## Mus musculus Aip, AH receptor-interacting protein (entries 1 to 166 of 333)

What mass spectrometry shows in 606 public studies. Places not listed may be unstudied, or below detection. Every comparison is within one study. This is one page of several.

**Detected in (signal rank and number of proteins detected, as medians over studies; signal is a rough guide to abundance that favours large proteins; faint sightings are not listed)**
mini-oocytes	no. 550 of 6000 (1 study)
Th2 cells	no. 600 of 7200 (2 studies, 480 to 720)
bone marrow inflammatory monocytes	no. 610 of 6700 (1 study)
late 1-cell embryo	no. 560 of 5200 (2 studies, 430 to 680)
late 2-cell embryo	no. 560 of 5200 (2 studies, 440 to 670)
mast cells	no. 630 of 6600 (1 study)
MII oocytes	no. 630 of 5200 (3 studies, 450 to 700)
small cell lung cancer cells	no. 780 of 5700 (1 study)
full-grown oocytes	no. 600 of 3200 (2 studies, 550 to 650)
oocytes and preimplantation embryos	no. 580 of 2600 (1 study)
CD4+ T cells	no. 960 of 6100 (9 studies, middle half 760 to 990)
C2C12 cells	no. 970 of 6100 (2 studies, 720 to 1200)
4-cell embryo	no. 750 of 3600 (2 studies, 710 to 800)
KPK cells	no. 780 of 3700 (1 study)
muscle stem cells	no. 990 of 5900 (2 studies, 260 to 1700)
CD8+ T cells	no. 1100 of 6500 (15 studies, middle half 850 to 1300)
MutuDC cells	no. 1100 of 6400 (1 study)
peripheral nerve	no. 750 of 2900 (1 study)
BMA3.1A7 cells	no. 1000 of 5500 (1 study)
γδT17 cells	no. 1100 of 6100 (1 study)
subcutaneous white adipose tissue	no. 1100 of 6100 (3 studies, 580 to 1200)
pancreatic cancer organoids	no. 990 of 5100 (1 study)
thymus	no. 1200 of 7800 (3 studies, 920 to 2500)
T cells	no. 1100 of 6100 (3 studies, 1000 to 1500)
gonadal adipose tissue	no. 1100 of 6400 (1 study)
activated B cells	no. 1300 of 7800 (2 studies, 1000 to 1500)
activated splenocytes	no. 1000 of 5000 (1 study)
glomeruli	no. 1400 of 9700 (1 study)
activated T cells	no. 690 of 2300 (1 study)
forearm bone	no. 1200 of 6400 (1 study)
T-cell blasts	no. 960 of 4100 (1 study)
dorsal root ganglion macrophages	no. 650 of 1900 (1 study)
femur	no. 1200 of 6200 (1 study)
astrocytes	no. 1300 of 6800 (2 studies, 900 to 1600)
cytotoxic T cells	no. 1200 of 6600 (5 studies, 1200 to 1300)
natural killer cells	no. 1000 of 4600 (2 studies, 890 to 1200)
J774A.1 cells	no. 1200 of 5900 (1 study)
AML12 cells	no. 990 of 4100 (3 studies, 960 to 1100)
pelvis	no. 1200 of 6100 (1 study)
spleen T cells	no. 900 of 3300 (1 study)
immortalized bone marrow-derived macrophages	no. 1100 of 4400 (5 studies, 810 to 2400)
1-cell embryo	no. 720 of 2000 (2 studies, 660 to 770)
CLU177 cells	no. 1000 of 4100 (1 study)
peritoneal mast cells	no. 1100 of 4700 (1 study)
Ba/F3 cells	no. 1100 of 4900 (3 studies, 1100 to 1400)
bone marrow neutrophils	no. 1000 of 3700 (4 studies, 560 to 2200)
morula	no. 1100 of 4300 (2 studies, 850 to 1300)
iKras PDAC cells	no. 1200 of 5100 (1 study)
leukemia stem cells	no. 1300 of 6100 (2 studies, 1000 to 1600)
inhibitory forebrain neurons	no. 1000 of 3800 (1 study)
2-cell embryo	no. 740 of 1800 (2 studies)
bone marrow monocytes	no. 1100 of 4100 (1 study)
Hoxb8-derived macrophages	no. 1200 of 5100 (2 studies, 970 to 1500)
pre-B cells	no. 950 of 3000 (2 studies, 760 to 1100)
peritoneal exudate cells	no. 1200 of 4700 (1 study)
nucleus accumbens	no. 1300 of 5400 (1 study)
spleen	no. 1400 of 6300 (12 studies, middle half 1200 to 1900)
bone marrow pro/pre-B cells	no. 1200 of 4200 (1 study)
dorsal root ganglion	no. 1600 of 7900 (3 studies, 1400 to 2000)
IMG microglial cells	no. 1600 of 7700 (2 studies, 1300 to 1900)
aortic root	no. 910 of 2400 (1 study)
BV-2 cells	no. 1400 of 6000 (5 studies, 1000 to 2300)
spleen B cells	no. 1400 of 5900 (2 studies, 1200 to 1600)
germinal vesicle oocytes	no. 1100 of 3800 (2 studies, 860 to 1400)
lung neutrophils	no. 1200 of 4000 (2 studies, 900 to 1400)
dentate gyrus	no. 1200 of 3800 (2 studies, 1100 to 1200)
hematopoietic progenitor cells	no. 1500 of 6600 (1 study)
AML cells	no. 1400 of 5600 (1 study)
synovial fluid cells	no. 1100 of 3100 (1 study)
Neuro-2a cells	no. 1600 of 6900 (3 studies, 1500 to 3000)
B cells	no. 1500 of 6000 (3 studies, 1200 to 1700)
lung	no. 1500 of 6000 (16 studies, middle half 1100 to 1900)
sciatic nerve	no. 1400 of 5500 (6 studies, 620 to 1700)
retina	no. 1300 of 4400 (13 studies, middle half 980 to 1400)
mIMCD-3 cells	no. 1400 of 5100 (2 studies, 1300 to 1500)
cortex	no. 1400 of 5400 (2 studies, 820 to 2000)
embryonic fibroblasts	no. 1400 of 5300 (24 studies, middle half 1200 to 1600)
metaphase II oocytes	no. 790 of 1600 (1 study)
NCU10K cells	no. 1200 of 3600 (1 study)
bEnd.3 cells	no. 1400 of 5300 (2 studies, 1300 to 1600)
Hoxb8 progenitor cells	no. 1400 of 4800 (1 study)
NIH-3T3 cells	no. 1400 of 4900 (7 studies, 700 to 2000)
embryo	no. 1500 of 5400 (2 studies, 510 to 2400)
large intestine	no. 1700 of 7300 (1 study)
fibroblasts	no. 1600 of 6400 (2 studies, 1500 to 1800)
bone marrow	no. 1400 of 4400 (4 studies, 1200 to 1800)
peritoneal macrophages	no. 1700 of 6800 (1 study)
preMegE bone marrow progenitors	no. 1300 of 4200 (1 study)
C2C12 myotubes	no. 1200 of 3700 (4 studies, 1100 to 3000)
neural retina	no. 1600 of 6200 (2 studies, 1200 to 2100)
kidney glomerulus	no. 1900 of 8800 (1 study)
blood progenitor cells	no. 1900 of 8300 (1 study)
oocytes	no. 960 of 2000 (7 studies, 440 to 2200)
splenic CD4+ T cells	no. 880 of 1700 (1 study)
cultured microglia	no. 1800 of 7000 (1 study)
skin fibroblasts	no. 1600 of 5400 (1 study)
calvarial osteoblasts	no. 1500 of 4800 (1 study)
liver sinusoidal endothelial cells	no. 1700 of 6500 (1 study)
Hoxb8-FL cells	no. 1100 of 2600 (1 study)
splenic red pulp macrophages	no. 1700 of 6400 (1 study)
bone marrow-derived macrophages	no. 1600 of 5100 (11 studies, middle half 1300 to 1700)
gonadal white adipocytes	no. 1900 of 7600 (1 study)
cerebellum	no. 1600 of 5500 (9 studies, middle half 1500 to 1700)
8-cell embryo	no. 960 of 1900 (4 studies, 660 to 1100)
neuroblastoma tumor	no. 2000 of 8200 (2 studies, 1700 to 2300)
induced regulatory T cells	no. 1400 of 3800 (1 study)
spermatogonia	no. 1900 of 7300 (1 study)
LLC cells	no. 1600 of 5500 (1 study)
LM3 cells	no. 1700 of 5800 (1 study)
macrophages	no. 1700 of 5500 (2 studies, 1500 to 1800)
MEF cells	no. 1600 of 5100 (1 study)
cecal submucosal edema	no. 1000 of 2100 (1 study)
podocytes	no. 1700 of 5500 (2 studies, 1100 to 2200)
naive CD8+ T cells	no. 1600 of 4700 (2 studies, 1500 to 1600)
spermatocytes	no. 1900 of 7000 (1 study)
anterior presomitic mesoderm	no. 2000 of 7500 (1 study)
Hoxb8-derived neutrophils	no. 1400 of 3900 (1 study)
pancreatic islets	no. 1900 of 7200 (4 studies, 1600 to 3200)
paw skin	no. 1900 of 6900 (2 studies, 1900 to 2000)
posterior presomitic mesoderm	no. 2000 of 7400 (1 study)
renal proximal tubule cells	no. 1100 of 2000 (1 study)
pluripotent stem cells	no. 2000 of 7000 (1 study)
ovary	no. 1900 of 6900 (2 studies, 1900 to 2000)
adipose tissue	no. 1900 of 6500 (1 study)
marginal zone B cells	no. 1700 of 4900 (1 study)
MPC3 cells	no. 1200 of 2500 (1 study)
splenic marginal zone B cells	no. 1700 of 4900 (1 study)
lymph node T cells	no. 2000 of 7000 (1 study)
RAW264.7 cells	no. 1700 of 5100 (4 studies, 1100 to 2900)
GT1-7 cells	no. 1500 of 3700 (1 study)
hippocampal neurons	no. 2100 of 7300 (2 studies, 1900 to 2300)
3T3-L1 adipocytes	no. 1300 of 3000 (1 study)
embryo head	no. 2100 of 7400 (1 study)
aorta	no. 1600 of 4400 (3 studies, 1400 to 1700)
RAW264.7 cells (Mus musculus with Streptococcus suis)	no. 1300 of 2800 (1 study)
somites	no. 2100 of 7500 (1 study)
lung fibroblasts	no. 2100 of 7100 (1 study)
primary myoblasts	no. 1900 of 6000 (1 study)
hypothalamus	no. 2000 of 6200 (6 studies, 780 to 2400)
mammary tumor cells	no. 1300 of 2800 (2 studies, 790 to 1800)
C2C12 myoblasts	no. 1000 of 1700 (1 study)
corpus callosum	no. 1800 of 5100 (2 studies, 1400 to 2200)
naive CD4+ T cells	no. 1500 of 3500 (4 studies, 890 to 2300)
cortical neurons	no. 1900 of 5800 (6 studies, 1400 to 3300)
preCFU-E bone marrow progenitors	no. 1700 of 4400 (1 study)
subcutaneous adipose tissue	no. 2000 of 6200 (2 studies, 1800 to 2200)
tenocytes	no. 2000 of 6200 (1 study)
colon	no. 2400 of 8200 (4 studies, 1400 to 2800)
stomach	no. 2300 of 7700 (3 studies, 1600 to 2400)
striatum	no. 2000 of 5700 (7 studies, 1800 to 2500)
embryonic cerebral cortex	no. 2100 of 6200 (2 studies, 1700 to 2500)
Hepa 1-6 cells	no. 2100 of 6100 (2 studies, 1800 to 2400)
forebrain excitatory neurons	no. 1800 of 4700 (1 study)
neural stem cells	no. 1700 of 4000 (3 studies, 1600 to 1800)
calvaria	no. 1800 of 4600 (1 study)
spinal cord macrophages	no. 2400 of 8400 (1 study)
lung tumor	no. 1900 of 5000 (2 studies, 1700 to 2100)
epididymal white adipose tissue	no. 1900 of 4800 (5 studies, 550 to 2600)
blood basophils	no. 1600 of 3700 (1 study)
thoracic aorta	no. 2400 of 7900 (1 study)
microglia	no. 2100 of 6100 (8 studies, middle half 1800 to 2500)
primary neurons	no. 2600 of 9200 (1 study)
pancreatic cancer cells	no. 2300 of 7100 (1 study)
kidney medullary cells	no. 1800 of 4200 (1 study)
frontal cortex	no. 2000 of 5400 (2 studies, 1900 to 2100)
brain endothelial cells	no. 2200 of 6400 (2 studies, 1500 to 2800)